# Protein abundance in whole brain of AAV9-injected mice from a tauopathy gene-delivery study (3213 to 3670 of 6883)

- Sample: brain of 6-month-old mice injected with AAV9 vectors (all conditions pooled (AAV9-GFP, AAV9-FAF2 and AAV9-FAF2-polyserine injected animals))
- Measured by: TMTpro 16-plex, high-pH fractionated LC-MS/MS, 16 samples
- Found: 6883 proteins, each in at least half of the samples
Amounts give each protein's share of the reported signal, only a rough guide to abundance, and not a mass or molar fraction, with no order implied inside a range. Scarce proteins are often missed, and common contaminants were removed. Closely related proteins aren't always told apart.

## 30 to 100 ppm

| gene | description |
| --- | --- |
| 2900026A02Rik | RIKEN cDNA 2900026A02 gene |
| 4931406C07Rik | Ester hydrolase C11orf54 homolog |
| 5730455P16Rik | Protein Njmu-R1 |
| Aass | Alpha-aminoadipic semialdehyde synthase, mitochondrial |
| Abhd11 | sn-1-specific diacylglycerol lipase ABHD11 |
| Abhd14b | Putative protein-lysine deacylase ABHD14B |
| Ablim3 | Actin-binding LIM protein 3 |
| Abraxas2 | BRISC complex subunit Abraxas 2 |
| Acp6 | Lysophosphatidic acid phosphatase type 6 |
| Adar | Double-stranded RNA-specific adenosine deaminase |
| Adcy8 | Adenylate cyclase type 8 |
| Adcyap1 | Pituitary adenylate cyclase-activating polypeptide |
| Adrm1 | Proteasomal ubiquitin receptor ADRM1 |
| Aida | Axin interactor, dorsalization-associated protein |
| Akap10 | A-kinase anchor protein 10, mitochondrial |
| Amdhd2 | N-acetylglucosamine-6-phosphate deacetylase |
| Ankrd28 | Serine/threonine-protein phosphatase 6 regulatory ankyrin repeat subunit A |
| Ano10 | Anoctamin-10 |
| Anp32e | Acidic leucine-rich nuclear phosphoprotein 32 family member E |
| Anxa1 | Annexin A1 |
| Ap3m1 | AP-3 complex subunit mu-1 |
| Apbb1 | Amyloid beta precursor protein binding family B member 1 |
| Arf4 | ADP-ribosylation factor 4 |
| Arfgap3 | ADP-ribosylation factor GTPase-activating protein 3 |
| Arhgap25 | Rho GTPase-activating protein 25 |
| Arhgdib | Rho GDP-dissociation inhibitor 2 |
| Arhgef10 | Rho guanine nucleotide exchange factor 10 |
| Arhgef9 | Rho guanine nucleotide exchange factor 9 |
| Arl8b | ADP-ribosylation factor-like protein 8B |
| Armh3 | Armadillo-like helical domain-containing protein 3 |
| Arvcf | Splicing regulator ARVCF |
| Ash2l | Set1/Ash2 histone methyltransferase complex subunit ASH2 |
| Atg16l1 | Autophagy-related protein 16-1 |
| Atg5 | Autophagy protein 5 |
| Atp11b | Phospholipid-transporting ATPase IF |
| Atp6ap1 | V-type proton ATPase subunit S1 |
| Atrx | Transcriptional regulator ATRX |
| Babam2 | BRISC and BRCA1-A complex member 2 |
| Bag3 | BAG family molecular chaperone regulator 3 |
| Bcat2 | Branched-chain-amino-acid aminotransferase, mitochondrial |
| Blvrb | Flavin reductase (NADPH) |
| Brd4 | Bromodomain-containing protein 4 |
| Bsdc1 | BSD domain-containing protein 1 |
| Bub3 | Mitotic checkpoint protein BUB3 |
| C2cd4c | C2 calcium-dependent domain-containing protein 4C |
| Ca1 | Carbonic anhydrase 1 |
| Cab39l | Calcium-binding protein 39-like |
| Cacna1c | Voltage-dependent L-type calcium channel subunit alpha-1C |
| Carm1 | Histone-arginine methyltransferase CARM1 |
| Carmil1 | F-actin-uncapping protein LRRC16A |
| Cavin2 | Caveolae-associated protein 2 |
| Cbarp | Voltage-dependent calcium channel beta subunit-associated regulatory protein |
| Cbs | Cystathionine beta-synthase |
| Cbx5 | Chromobox protein homolog 5 |
| Cc2d1b | Coiled-coil and C2 domain-containing protein 1B |
| Ccdc136 | Coiled-coil domain-containing protein 136 |
| Ccdc50 | Coiled-coil domain-containing protein 50 |
| Ccdc85a | Coiled-coil domain-containing protein 85A |
| Ccdc92 | Coiled-coil domain-containing protein 92 |
| Cdc37l1 | Hsp90 co-chaperone Cdc37-like 1 |
| Cdc73 | Parafibromin |
| Cdkn2aip | CDKN2A-interacting protein |
| Celf1 | CUGBP Elav-like family member 1 |
| Cetn2 | Centrin-2 |
| Cherp | Calcium homeostasis endoplasmic reticulum protein |
| Chmp1b1 | Charged multivesicular body protein 1B1 |
| Chmp5 | Charged multivesicular body protein 5 |
| Chmp6 | Charged multivesicular body protein 6 |
| Chtop | Chromatin target of PRMT1 protein |
| Clcn6 | H(+)/Cl(-) exchange transporter 6 |
| Clptm1 | Putative lipid scramblase CLPTM1 |
| Clpx | ATP-dependent clpX-like chaperone, mitochondrial |
| Clstn3 | Calsyntenin-3 |
| Cmbl | Carboxymethylenebutenolidase homolog |
| Cnnm3 | Metal transporter CNNM3 |
| Cntn4 | Contactin-4 |
| Cntnap5a | Contactin-associated protein like 5-1 |
| Coa3 | Cytochrome c oxidase assembly factor 3 homolog, mitochondrial |
| Coa7 | Cytochrome c oxidase assembly factor 7 |
| Cog4 | Conserved oligomeric Golgi complex subunit 4 |
| Cog5 | Conserved oligomeric Golgi complex subunit 5 |
| Cog7 | Conserved oligomeric Golgi complex subunit 7 |
| Col1a2 | Collagen alpha-2(I) chain |
| Col6a1 | Collagen alpha-1(VI) chain |
| Commd10 | COMM domain-containing protein 10 |
| Commd2 | COMM domain-containing protein 2 |
| Commd3 | COMM domain-containing protein 3 |
| Comtd1 | Catechol O-methyltransferase domain-containing protein 1 |
| Coro6 | Coronin-6 |
| Cpne3 | Copine-3 |
| Cpne7 | Copine-7 |
| Cryl1 | Lambda-crystallin homolog |
| Cryzl1 | Quinone oxidoreductase-like protein 1 |
| Csk | Tyrosine-protein kinase CSK |
| Ctnnbl1 | Beta-catenin-like protein 1 |
| Cyb5a | Cytochrome b5 |
| Cyp51a1 | Lanosterol 14-alpha demethylase |
| Cyth1 | Cytohesin-1 |
| Cyth2 | Cytohesin-2 |
| Cyth3 | Cytohesin-3 |
| Dazap1 | DAZ-associated protein 1 |
| Dcn | Decorin |
| Dctn6 | Dynactin subunit 6 |
| Ddx21 | Nucleolar RNA helicase 2 |
| Dhx36 | ATP-dependent DNA/RNA helicase DHX36 |
| Dmac2l | ATP synthase subunit s, mitochondrial |
| Dnajb12 | DnaJ homolog subfamily B member 12 |
| Dnajc16 | DnaJ homolog subfamily C member 16 |
| Dnal1 | Dynein axonemal light chain 1 |
| Dus3l | tRNA-dihydrouridine(47) synthase [NAD(P)(+)]-like |
| Dynlrb1 | Dynein light chain roadblock-type 1 |
| Dyrk1a | Dual specificity tyrosine-phosphorylation-regulated kinase 1A |
| Ecsit | Evolutionarily conserved signaling intermediate in Toll pathway, mitochondrial |
| Eif2b2 | Translation initiation factor eIF2B subunit beta |
| Eif2b3 | Translation initiation factor eIF2B subunit gamma |
| Elmod1 | ELMO domain-containing protein 1 |
| Eloc | Elongin-C |
| Emc8 | ER membrane protein complex subunit 8 |
| Eml4 | Echinoderm microtubule-associated protein-like 4 |
| Enpep | Glutamyl aminopeptidase |
| Enpp2 | Autotaxin |
| Epdr1 | Mammalian ependymin-related protein 1 |
| F3 | Tissue factor |
| F8a1 | 40-kDa huntingtin-associated protein |
| Faah | Fatty-acid amide hydrolase 1 |
| Fads1 | Acyl-CoA (8-3)-desaturase |
| Fam169a | Soluble lamin-associated protein of 75 kDa |
| Fam171a1 | Family with sequence similarity 171, member A1 |
| Fbxo22 | F-box only protein 22 |
| Fbxo3 | F-box only protein 3 |
| Fer | Tyrosine-protein kinase Fer |
| Fgf1 | Fibroblast growth factor 1 |
| Fgf12/Fgf14 | Fibroblast growth factor 12 |
| Fhit | Bis(5'-adenosyl)-triphosphatase |
| Fhl2 | Four and a half LIM domains protein 2 |
| Fibp | Acidic fibroblast growth factor intracellular-binding protein |
| Fryl | FRY like transcription coactivator |
| Fubp3 | Far upstream element (FUSE) binding protein 3 |
| Fxn | Frataxin, mitochondrial |
| Gabra3 | Gamma-aminobutyric acid receptor subunit alpha-3 |
| Gabrb3 | Gamma-aminobutyric acid receptor subunit beta-3 |
| Gale | UDP-glucose 4-epimerase |
| Galk2 | N-acetylgalactosamine kinase |
| Galnt2 | Polypeptide N-acetylgalactosaminyltransferase 2 |
| Gatad2b | Transcriptional repressor p66-beta |
| Gbf1 | Golgi-specific brefeldin A-resistance guanine nucleotide exchange factor 1 |
| Gdpd1 | Lysophospholipase D GDPD1 |
| Gfer | FAD-linked sulfhydryl oxidase ALR |
| Ggact | Gamma-glutamylaminecyclotransferase |
| Gipc1 | PDZ domain-containing protein GIPC1 |
| Gjb1 | Gap junction beta-1 protein |
| Gng11/Gngt2/Gngt1 | Guanine nucleotide-binding protein G(I)/G(S)/G(O) subunit gamma-11 |
| Golm2 | Protein GOLM2 |
| Gorasp2 | Golgi reassembly-stacking protein 2 |
| Gpc4 | Glypican-4 |
| Gpld1 | Phosphatidylinositol-glycan-specific phospholipase D |
| Grik3 | Glutamate receptor ionotropic, kainate 3 |
| Grin2a | Glutamate receptor ionotropic, NMDA 2A |
| Grip1 | Glutamate receptor-interacting protein 1 |
| Gsdme | Gasdermin-E |
| Gtf2f2 | General transcription factor IIF subunit 2 |
| H1-1 | Histone H1.1 |
| H1f10 | H1 histone family, member X |
| Hace1 | E3 ubiquitin-protein ligase HACE1 |
| Hars2 | Histidine--tRNA ligase, mitochondrial |
| Hdac5 | Histone deacetylase 5 |
| Hebp1 | Heme-binding protein 1 |
| Hecw2 | E3 ubiquitin-protein ligase HECW2 |
| Heph | Hephaestin |
| Hint2 | Adenosine 5'-monophosphoramidase HINT2 |
| Hsd11b1 | 11-beta-hydroxysteroid dehydrogenase 1 |
| Hspa13 | Heat shock 70 kDa protein 13 |
| Hspbp1 | Hsp70-binding protein 1 |
| Iba57 | Iron-sulfur cluster assembly factor IBA57, mitochondrial |
| Igf2r | Cation-independent mannose-6-phosphate receptor |
| Iglon5 | IgLON family member 5 |
| Ilkap | Integrin-linked kinase-associated serine/threonine phosphatase 2C |
| Ilvbl | 2-hydroxyacyl-CoA lyase 2 |
| Irs2 | Insulin receptor substrate 2 |
| Isca1 | Iron-sulfur cluster assembly 1 homolog, mitochondrial |
| Isca2 | Iron-sulfur cluster assembly 2 homolog, mitochondrial |
| Itga1 | Integrin alpha-1 |
| Itih1 | Inter-alpha-trypsin inhibitor heavy chain H1 |
| Itm2c | Integral membrane protein 2C |
| Kcnip3 | Calsenilin |
| Khdrbs2 | KH domain-containing, RNA-binding, signal transduction-associated protein 2 |
| Kif13b | Kinesin family member 13B |
| Kif1b | Kinesin-like protein KIF1B |
| Krt18 | Keratin, type I cytoskeletal 18 |
| Lactb2 | Endoribonuclease LACTB2 |
| Lama4 | Laminin subunit alpha-4 |
| Lamb1 | Laminin subunit beta-1 |
| Lamp1 | Lysosome-associated membrane glycoprotein 1 |
| Lclat1 | Lysocardiolipin acyltransferase 1 |
| Ldah | Lipid droplet-associated hydrolase |
| Lemd3 | Inner nuclear membrane protein Man1 |
| Lima1 | LIM domain and actin-binding protein 1 |
| Lman2l | VIP36-like protein |
| Lmbrd2 | G-protein coupled receptor-associated protein LMBRD2 |
| Lrrc4b | Leucine-rich repeat-containing protein 4B |
| Lrrc4c | Leucine-rich repeat-containing protein 4C |
| Lsm14a | Protein LSM14 homolog A |
| Luc7l | Putative RNA-binding protein Luc7-like 1 |
| Lypla1 | Acyl-protein thioesterase 1 |
| Lzts1 | Leucine zipper putative tumor suppressor 1 |
| Macrod2 | ADP-ribose glycohydrolase MACROD2 |
| Maged2 | Melanoma-associated antigen D1 |
| Magi3 | Membrane-associated guanylate kinase, WW and PDZ domain-containing protein 3 |
| Magohb/Magoh | Protein mago nashi homolog 2 |
| Maip1 | m-AAA protease-interacting protein 1, mitochondrial |
| Manf | Mesencephalic astrocyte-derived neurotrophic factor |
| Map2k7 | Dual specificity mitogen-activated protein kinase kinase 7 |
| Map9 | Microtubule-associated protein 9 |
| Marcksl1 | MARCKS-related protein |
| Mark3 | MAP/microtubule affinity-regulating kinase 3 |
| Mb21d2 | Nucleotidyltransferase MB21D2 |
| Mcrip1 | Mapk-regulated corepressor-interacting protein 1 |
| Mettl26 | Methyltransferase-like 26 |
| Mfn1 | Mitofusin-1 |
| Micos10 | MICOS complex subunit Mic10 |
| Mien1 | Migration and invasion enhancer 1 |
| Miga2 | Mitoguardin 2 |
| Mipep | Mitochondrial intermediate peptidase |
| Mpc1 | Mitochondrial pyruvate carrier 1 |
| Mrpl1 | Large ribosomal subunit protein uL1m |
| Mrpl39 | Large ribosomal subunit protein mL39 |
| Mrpl41 | Large ribosomal subunit protein mL41 |
| Mrpl46 | Large ribosomal subunit protein mL46 |
| Mrps23 | Small ribosomal subunit protein mS23 |
| Mrps27 | Small ribosomal subunit protein mS27 |
| Mrps30 | Large ribosomal subunit protein mL65 |
| Mrps34 | Small ribosomal subunit protein mS34 |
| Mrps6 | Small ribosomal subunit protein bS6m |
| Mrrf | Ribosome-recycling factor, mitochondrial |
| Mrtfb | Myocardin-related transcription factor B |
| Msi2 | RNA-binding protein Musashi homolog 2 |
| Mtatp8 | ATP synthase F(0) complex subunit 8 |
| Mtmr7 | Phosphatidylinositol-3-phosphate phosphatase MTMR7 |
| Mvk | Mevalonate kinase |
| Mydgf | Myeloid-derived growth factor |
| Naa10 | N-alpha-acetyltransferase 10 |
| Naa50 | N-alpha-acetyltransferase 50 |
| Nacad | NAC-alpha domain-containing protein 1 |
| Naga | Alpha-N-acetylgalactosaminidase |
| Ncor2 | Nuclear receptor corepressor 2 |
| Ndufaf3 | NADH dehydrogenase [ubiquinone] 1 alpha subcomplex assembly factor 3 |
| Ndufaf5 | Arginine-hydroxylase NDUFAF5, mitochondrial |
| Ndufaf7 | Protein arginine methyltransferase NDUFAF7, mitochondrial |
| Nectin1 | Nectin-1 |
| Nemf | Ribosome quality control complex subunit NEMF |
| Nenf | Neudesin |
| Nf2 | Merlin |
| Nfix | Nuclear factor 1 X-type |
| Nfu1 | NFU1 iron-sulfur cluster scaffold homolog, mitochondrial |
| Ngly1 | Peptide-N(4)-(N-acetyl-beta-glucosaminyl)asparagine amidase |
| Nlgn1 | Neuroligin-1 |
| Nlgn4l | Neuroligin 4-like |
| Nlrx1 | NLR family member X1 |
| Nme1 | Nucleoside diphosphate kinase A |
| Npl | N-acetylneuraminate lyase |
| Nrgn | Neurogranin |
| Nrip2 | Nuclear receptor-interacting protein 2 |
| Nt5c1a | Cytosolic 5'-nucleotidase 1A |
| Nt5c3b | 7-methylguanosine phosphate-specific 5'-nucleotidase |
| Nt5m | 5'(3')-deoxyribonucleotidase, mitochondrial |
| Nucks1 | Nuclear ubiquitous casein and cyclin-dependent kinase substrate 1 |
| Nudcd1 | NudC domain-containing protein 1 |
| Nudt16 | U8 snoRNA-decapping enzyme |
| Nudt21 | Cleavage and polyadenylation specificity factor subunit 5 |
| Nufip2 | FMR1-interacting protein NUFIP2 |
| Nup88 | Nuclear pore complex protein Nup88 |
| Nxf1 | Nuclear RNA export factor 1 |
| Ociad2 | OCIA domain-containing protein 2 |
| Ogfr | Opioid growth factor receptor |
| Omp | Olfactory marker protein |
| Ophn1 | Oligophrenin-1 |
| Osbpl9 | Oxysterol-binding protein-related protein 9 |
| Otud7b | OTU domain-containing protein 7B |
| Otulin | Ubiquitin thioesterase otulin |
| Oxsm | 3-oxoacyl-[acyl-carrier-protein] synthase, mitochondrial |
| Pacs2 | Phosphofurin acidic cluster sorting protein 2 |
| Pacsin3 | Protein kinase C and casein kinase II substrate protein 3 |
| Paip1 | Polyadenylate-binding protein-interacting protein 1 |
| Palmd | Palmdelphin |
| Pam16 | Mitochondrial import inner membrane translocase subunit TIM16 |
| Parvb | Beta-parvin |
| Pcm1 | Pericentriolar material 1 protein |
| Pcsk1 | Neuroendocrine convertase 1 |
| Pdlim1 | PDZ and LIM domain protein 1 |
| Pex14 | Peroxisomal membrane protein PEX14 |
| Pgap1 | GPI inositol-deacylase |
| Pgs1 | CDP-diacylglycerol--glycerol-3-phosphate 3-phosphatidyltransferase, mitochondrial |
| Phaf1 | Phagosome assembly factor 1 |
| Phkg1 | Phosphorylase b kinase gamma catalytic chain, skeletal muscle/heart isoform |
| Phlpp1 | PH domain leucine-rich repeat-containing protein phosphatase 1 |
| Pigs | GPI-anchor transamidase component PIGS |
| Pisd | Phosphatidylserine decarboxylase proenzyme, mitochondrial |
| Plekhb1 | Pleckstrin homology domain-containing family B member 1 |
| Plg | Plasminogen |
| Plppr3 | Phospholipid phosphatase-related protein type 3 |
| Plxna2 | Plexin-A2 |
| Pnck | Calcium/calmodulin-dependent protein kinase type 1B |
| Pnma8b | PNMA family member 8B |
| Poglut1 | Protein O-glucosyltransferase 1 |
| Polr2i | DNA-directed RNA polymerase II subunit RPB9 |
| Pomc | Pro-opiomelanocortin |
| Ppcs | Phosphopantothenate--cysteine ligase |
| Ppig | Peptidyl-prolyl cis-trans isomerase G |
| Ppp1cc | Serine/threonine-protein phosphatase PP1-gamma catalytic subunit |
| Ppp1r13b | Apoptosis-stimulating of p53 protein 1 |
| Ppp1r3f | Protein phosphatase 1 regulatory subunit 3F |
| Ppp2r2d | Serine/threonine-protein phosphatase 2A 55 kDa regulatory subunit B delta isoform |
| Ppp2r5c | Serine/threonine-protein phosphatase 2A 56 kDa regulatory subunit gamma isoform |
| Ppp6r3 | Serine/threonine-protein phosphatase 6 regulatory subunit 3 |
| Prdx4 | Peroxiredoxin-4 |
| Prelp | Prolargin |
| Prkaa2 | 5'-AMP-activated protein kinase catalytic subunit alpha-2 |
| Prkra | Interferon-inducible double-stranded RNA-dependent protein kinase activator A |
| Prp4k | Serine/threonine-protein kinase PRP4 homolog |
| Prpf3 | U4/U6 small nuclear ribonucleoprotein Prp3 |
| Psme2 | Proteasome activator complex subunit 2 |
| Psmf1 | Proteasome inhibitor PI31 subunit |
| Ptcd3 | Small ribosomal subunit protein mS39 |
| Pycr2 | Pyrroline-5-carboxylate reductase 2 |
| QNG1 | Queuosine 5'-phosphate N-glycosylase/hydrolase |
| Rab11fip2 | Rab11 family-interacting protein 2 |
| Rab34 | Ras-related protein Rab-34 |
| Rabep2 | Rab GTPase-binding effector protein 2 |
| Rabggtb | Geranylgeranyl transferase type-2 subunit beta |
| Rasgrp2 | RAS guanyl-releasing protein 2 |
| Rbbp4 | Histone-binding protein RBBP4 |
| Rbmx | RNA-binding motif protein, X chromosome |
| Rcc1 | Regulator of chromosome condensation |
| Rdh11 | Retinol dehydrogenase 11 |
| Rfk | Riboflavin kinase |
| Rgs14 | Regulator of G-protein signaling 14 |
| Rgs8 | Regulator of G-protein signaling 8 |
| Rilpl1 | RILP-like protein 1 |
| Rimoc1 | RAB7A-interacting MON1-CCZ1 complex subunit 1 |
| Rims3 | Regulating synaptic membrane exocytosis protein 3 |
| Ripor1 | Rho family-interacting cell polarization regulator 1 |
| Rprd1a | Regulation of nuclear pre-mRNA domain-containing protein 1A |
| Rps15 | Small ribosomal subunit protein uS19 |
| Rps27a | Ubiquitin-ribosomal protein eS31 fusion protein |
| Rras | Ras-related protein R-Ras |
| Rrp12 | RRP12-like protein |
| RtcA | RNA 3'-terminal phosphate cyclase |
| Rtf1 | RNA polymerase-associated protein RTF1 homolog |
| S1pr1 | Sphingosine 1-phosphate receptor 1 |
| Samhd1 | Deoxynucleoside triphosphate triphosphohydrolase SAMHD1 |
| Sap18 | Histone deacetylase complex subunit SAP18 |
| Sars2 | Serine--tRNA ligase, mitochondrial |
| Scaper | S phase cyclin A-associated protein in the ER |
| Sco2 | Protein SCO2 homolog, mitochondrial |
| Sdhaf2 | Succinate dehydrogenase assembly factor 2, mitochondrial |
| Sec62 | Translocation protein SEC62 |
| Septin10 | Septin-10 |
| Serpinb1b | Leukocyte elastase inhibitor B |
| Sgpl1 | Sphingosine-1-phosphate lyase 1 |
| Sgtb | Small glutamine-rich tetratricopeptide repeat-containing protein beta |
| Sh2d5 | SH2 domain-containing protein 5 |
| Slc24a4 | Sodium/potassium/calcium exchanger 4 |
| Slc25a19 | Mitochondrial thiamine pyrophosphate carrier |
| Slc25a24 | Mitochondrial adenyl nucleotide antiporter SLC25A24 |
| Slc27a2 | Long-chain fatty acid transport protein 2 |
| Slc2a13 | Proton myo-inositol cotransporter |
| Slc30a1 | Proton-coupled zinc antiporter SLC30A1 |
| Slc35f3 | Solute carrier family 35 member F3 |
| Slc38a1 | Sodium-coupled neutral amino acid symporter 1 |
| Slc43a2 | Large neutral amino acids transporter small subunit 4 |
| Slc7a14 | Solute carrier family 7 member 14 |
| Slc7a8 | Large neutral amino acids transporter small subunit 2 |
| Slc8a3 | Sodium/calcium exchanger 3 |
| Slc9a7 | Sodium/hydrogen exchanger 7 |
| Slitrk2 | SLIT and NTRK-like protein 2 |
| Smad2 | Mothers against decapentaplegic homolog 2 |
| Smarcal1 | SWI/SNF-related matrix-associated actin-dependent regulator of chromatin subfamily A-like protein 1 |
| Smg1 | Serine/threonine-protein kinase SMG1 |
| Smim12 | Small integral membrane protein 12 |
| Smyd5 | Protein-lysine N-trimethyltransferase SMYD5 |
| Snrpd3 | Small nuclear ribonucleoprotein Sm D3 |
| Snu13 | NHP2-like protein 1 |
| Snx32 | Sorting nexin-32 |
| Sorbs3 | Vinexin |
| Spon1 | Spondin-1 |
| Srgap1 | SLIT-ROBO Rho GTPase-activating protein 1 |
| Srp14 | Signal recognition particle 14 kDa protein |
| Srsf10 | Serine/arginine-rich splicing factor 10 |
| Stambp | STAM-binding protein |
| Stk11 | Serine/threonine-protein kinase STK11 |
| Stmn3 | Stathmin-3 |
| Stt3a | Dolichyl-diphosphooligosaccharide--protein glycosyltransferase subunit STT3A |
| Stx18 | Syntaxin-18 |
| Sub1 | Activated RNA polymerase II transcriptional coactivator p15 |
| Surf1 | Surfeit locus protein 1 |
| Surf4 | Surfeit locus protein 4 |
| Svip | Small VCP/p97-interacting protein |
| Tagln2 | Transgelin-2 |
| Tanc1 | Protein TANC1 |
| Tatdn1 | Deoxyribonuclease TATDN1 |
| Tbc1d4 | TBC1 domain family member 4 |
| Tbcel | Tubulin-specific chaperone cofactor E-like protein |
| Tbl1x | F-box-like/WD repeat-containing protein TBL1X |
| Tceal3 | Transcription elongation factor A protein-like 3 |
| Tfip11 | Tuftelin-interacting protein 11 |
| Tiprl | TIP41-like protein |
| Tkfc | Triokinase/FMN cyclase |
| Tmcc2 | Transmembrane and coiled-coil domains protein 2 |
| Tmcc3 | Transmembrane and coiled-coil domain protein 3 |
| Tmed9 | Transmembrane emp24 domain-containing protein 9 |
| Tmem11 | Transmembrane protein 11, mitochondrial |
| Tmem143 | Transmembrane protein 143 |
| Tmem214 | Transmembrane protein 214 |
| Tmem263 | Transmembrane protein 263 |
| Tmod1 | Tropomodulin-1 |
| Tomm5 | Mitochondrial import receptor subunit TOM5 homolog |
| Tomm6 | Mitochondrial import receptor subunit TOM6 homolog |
| Tph2 | Tryptophan 5-hydroxylase 2 |
| Tra2a | Transformer-2 protein homolog alpha |
| Trappc5 | Trafficking protein particle complex subunit 5 |
| Trip12 | E3 ubiquitin-protein ligase TRIP12 |
| Tsc22d3 | TSC22 domain family protein 3 |
| Tspyl4 | Testis-specific Y-encoded-like protein 4 |
| Ttbk1 | Tau-tubulin kinase 1 |
| Ttc3 | E3 ubiquitin-protein ligase TTC3 |
| Ttc39b | Tetratricopeptide repeat protein 39B |
| Ttc39c | Tetratricopeptide repeat protein 39C |
| Ttc9c | Tetratricopeptide repeat protein 9C |
| Ttyh1 | Protein tweety homolog 1 |
| Tubgcp3 | Gamma-tubulin complex component 3 |
| Tusc3 | Dolichyl-diphosphooligosaccharide--protein glycosyltransferase subunit TUSC3 |
| Txlna | Alpha-taxilin |
| Txnrd2 | Thioredoxin reductase 2, mitochondrial |
| U2af2 | Splicing factor U2AF 65 kDa subunit |
| Ube2r2 | Ubiquitin-conjugating enzyme E2 R2 |
| Ube2z | Ubiquitin-conjugating enzyme E2 Z |
| Ubp1 | Upstream-binding protein 1 |
| Ubr2 | E3 ubiquitin-protein ligase UBR2 |
| Ubr3 | E3 ubiquitin-protein ligase UBR3 |
| Ubxn4 | UBX domain-containing protein 4 |
| Uevld | Ubiquitin-conjugating enzyme E2 variant 3 |
| Urod | Uroporphyrinogen decarboxylase |
| Uros | Uroporphyrinogen-III synthase |
| Vamp8 | Vesicle-associated membrane protein 8 |
| Vars2 | Valine--tRNA ligase, mitochondrial |
| Vps4b | Vacuolar protein sorting-associated protein 4B |
| Vti1a | Vesicle transport through interaction with t-SNAREs homolog 1A |
| Wars2 | Tryptophan--tRNA ligase, mitochondrial |
| Wasf2 | Actin-binding protein WASF2 |
| Wdr33 | pre-mRNA 3' end processing protein WDR33 |
| Wrnip1 | ATPase WRNIP1 |
| Yars2 | Tyrosine--tRNA ligase, mitochondrial |
| Ythdf1 | YTH domain-containing family protein 1 |
| Zc3h15 | Zinc finger CCCH domain-containing protein 15 |
| Zkscan16 | Zinc finger with KRAB and SCAN domains 16 |
| Zmat2 | Zinc finger matrin-type protein 2 |
| Znf207 | BUB3-interacting and GLEBS motif-containing protein ZNF207 |
| Zwint | Outer kinetochore KNL1 complex subunit ZWINT |